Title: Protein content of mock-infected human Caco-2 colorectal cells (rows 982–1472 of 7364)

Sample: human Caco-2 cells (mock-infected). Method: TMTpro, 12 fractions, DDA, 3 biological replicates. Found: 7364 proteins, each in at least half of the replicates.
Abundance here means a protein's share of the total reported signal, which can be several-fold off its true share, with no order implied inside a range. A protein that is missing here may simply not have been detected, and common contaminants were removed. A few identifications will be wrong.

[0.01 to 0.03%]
• ABCF2
• ACAA1
• ACBD3
• ACOT1
• ACOT13
• ACOT7
• ACOT9
• ACTR1A
• ADAM10
• ADD3
• ADNP
• ADRM1
• AGL
• AGRN
• AHCTF1
• AKR1A1
• AKR1B1
• AKR7A2
• ALDH16A1
• ALDH1B1
• ALYREF
• ANO6
• ANXA8L1
• AP1M1
• AP2A2
• APEH
• ARF4
• ARFGAP3
• ARGLU1
• ARHGAP1
• ARID3A
• ARMT1
• ARPC1A
• ARPC5
• ARPC5L
• ARRB1
• ATP5F1D
• ATP5IF1
• ATP5MG
• ATP6V0D1
• BAG2
• BAIAP2
• BASP1
• BAZ1B
• BCAT2
• BLMH
• BPNT1
• BRIX1
• BYSL
• C1QBP
• CADM1
• CALB2
• CAPNS1
• CAPZA1
• CAPZA2
• CD59
• CD63
• CD9
• CDC73
• CDK2
• CELF1
• CERS2
• CHCHD3
• CHMP1A
• CHMP2B
• CHMP4B
• CIAPIN1
• CISD2
• CLIC4
• CLIP1
• CLPB
• CLPTM1
• CLPX
• CLTB
• CMAS
• CNBP
• CNDP2
• COLGALT1
• COPE
• COPS6
• COX5B
• COX6C
• CPD
• CPSF1
• CRABP1
• CRABP2
• CRYZ
• CSNK1A1
• CSNK2A1
• CSNK2B
• CSRP1
• CSTF1
• CTPS1
• CTSB
• CUL2
• CUL4B
• CUL5
• CYC1
• CYFIP1
• CYP51A1
• DARS2
• DCTN1
• DCTN2
• DDAH1
• DDT
• DDX10
• DDX19A
• DDX23
• DDX24
• DDX42
• DDX47
• DDX50
• DDX54
• DECR1
• DENR
• DHX29
• DHX30
• DHX36
• DIDO1
• DIS3
• DLST
• DNAJB1
• DNAJB11
• DNAJC3
• DRG1
• DUT
• DYNC1LI2
• DYNLL1
• ECE1
• ECH1
• ECI1
• ECPAS
• EHD4
• EIF2AK2
• EIF2B1
• EIF3F
• EIF3M
• EIF4A2
• EIF4E
• ELOB
• ELOC
• ENAH
• ENPEP
• EPS8L2
• ERAP1
• ERLIN2
• ESD
• ESYT2
• EXOSC10
• F11R
• FAM3C
• FAM50A
• FANCI
• FARSA
• FERMT2
• FKBP5
• FLII
• FLOT2
• GALE
• GALNT2
• GALNT6
• GBA1
• GBF1
• GEMIN5
• GLB1
• GNAS
• GNL2
• GNL3
• GNPDA1
• GPS1
• GRB7
• GRPEL1
• GSN
• GSPT1
• GSTM3
• GTF3C1
• H3C15
• HACD3
• HARS1
• HAT1
• HEBP1
• HELLS
• HGS
• HIBCH
• HK2
• HKDC1
• HMGA1
• HMGN1
• HMGN2
• HNRNPH2
• HPRT1
• HSD17B11
• HSPB1
• HSPG2
• IDH3B
• IK
• ILK
• IPO4
• ISG15
• ISOC1
• IST1
• ITGA2
• ITGA6
• JPT2
• KDM1A
• KDM3B
• KIF23
• KIFBP
• LAMA3
• LAMB3
• LAMP1
• LETM1
• LIN7C
• LRBA
• LRP2
• LSS
• LUC7L2
• LUC7L3
• MAIP1
• MAN2A1
• MAP7
• MARCKS
• MBD3
• MCU
• MDC1
• MDN1
• METAP1
• METAP2
• MIPEP
• MIX23
• MOGS
• MPST
• MRE11
• MRPL1
• MRPL12
• MRPL19
• MRPL39
• MRPL44
• MRPL45
• MRPS27
• MRTO4
• MT-CO2
• MTA2
• MTDH
• MVD
• MVP
• NANS
• NAP1L1
• NAP1L4
• NAPA
• NCAPG
• NDUFA4
• NDUFA9
• NDUFS2
• NDUFV1
• NFS1
• NIBAN2
• NIPSNAP1
• NMD3
• NMT1
• NPLOC4
• NRDC
• NSDHL
• NT5DC1
• NUCKS1
• NUFIP2
• NUP107
• NUP153
• NUP155
• NUP160
• NUP210
• NUP50
• NUP85
• OAS3
• OGT
• P4HA1
• PABPC4
• PALM2AKAP2
• PARP14
• PBDC1
• PBRM1
• PC
• PCBP2
• PCNP
• PDAP1
• PDCD10
• PDIA5
• PEG10
• PFDN2
• PFKL
• PGAM5
• PGLS
• PGM2
• PGP
• PGRMC1
• PHF5A
• PIGT
• PIN1
• PIP4K2C
• PITPNB
• PLS1
• PMPCA
• PMPCB
• PNP
• POFUT1
• POLDIP3
• POLR1A
• POLR2A
• PPIF
• PPIL1
• PPP1R12A
• PPP2R1B
• PPP6C
• PPP6R3
• PRKAR1A
• PRKAR2A
• PRPF3
• PRPF4
• PRRC1
• PRXL2A
• PSMA5
• PSMB2
• PSMB3
• PSMB6
• PSMB7
• PSMD14
• PSMD8
• PSPH
• PTGES3
• PTK7
• PTMS
• PUM3
• RAB13
• RAB1B
• RAB21
• RAB2A
• RAB3GAP2
• RAB5C
• RAB6A
• RAC1
• RALA
• RALB
• RBBP7
• RBM12
• RBM17
• RBM22
• RBM28
• RBM3
• RDH11
• RFC3
• RFC4
• RHOA
• RIC8A
• RIF1
• RNF213
• RNPEP
• RO60
• ROCK1
• RP2
• RPA2
• RPAP3
• RPL26
• RPL36
• RPL37A
• RPL38
• RPLP1
• RPRD1B
• RPS21
• RPS28
• RPS6KA3
• RRP1
• RRP1B
• RSF1
• S100A6
• SACM1L
• SAP18
• SAR1A
• SARS1
• SART1
• SCFD1
• SCRN1
• SDHB
• SEC13
• SEC22B
• SEC23B
• SEC23IP
• SEC63
• SEPTIN2
• SERPINB2
• SF1
• SF3A2
• SH3BGRL3
• SHMT1
• SHTN1
• SIN3A
• SKP1
• SLC25A11
• SLC25A6
• SLC2A1
• SLTM
• SMARCA4
• SMARCC1
• SMARCC2
• SNAP23
• SNRPA
• SNRPA1
• SNRPB
• SNRPD1
• SNRPD3
• SNU13
• SNX6
• SON
• SPATS2L
• SPCS2
• SPR
• SPTLC1
• SRP54
• SRP68
• SRRM2
• STAT3
• STT3B
• STXBP2
• SUCLG1
• SUMO1
• SWAP70
• SYAP1
• SYMPK
• TAF15
• TBL2
• TCAF1
• TES
• TGOLN2
• THOC1
• THOC2
• THOP1
• THYN1
• TJP2
• TKFC
• TM9SF2
• TMED2
• TMED7
• TMED9
• TMEM214
• TMEM33
• TMEM43
• TMT1B
• TMX1
• TNKS1BP1
• TP53BP1
• TPD52
• TPX2
• TSFM
• TSR1
• TTLL12
• TUBA1C
• TUBB2B
• TXLNA
• TXNL1
• U2AF1
• UBA6
• UBE2I
• UBE2K
• UBE2L3
• UBE4A
• UBTF
• UCHL3
• UFC1
• UFM1
• UGT1A6
• UTP14A
• UTP20
• VASP
• VBP1
• VPS13C
• VPS26A
• VPS29
• WBP11
• WDR12
• WDR36
• XPO7
• XPOT
• XRCC1
• YARS2
• YKT6
• YLPM1
• ZC3H18
• ZC3HAV1
• ZMPSTE24
• ZNF638
• ZW10
• ZYX